== Prefoldin subunit 2 (PFDN2) in Chlorocebus sabaeus ==

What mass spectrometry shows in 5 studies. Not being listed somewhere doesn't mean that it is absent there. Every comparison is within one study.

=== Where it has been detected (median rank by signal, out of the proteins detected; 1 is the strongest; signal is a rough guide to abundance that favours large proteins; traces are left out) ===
- COS-7 cells | #1400 of 7900 (1 study)
- Vero E6 cells | #2000 of 6100 (1 study)
- Vero E6 cells (Chlorocebus sabaeus with Severe acute respiratory syndrome coronavirus 2) | #1800 of 4300 (4 studies, 850 to 2400)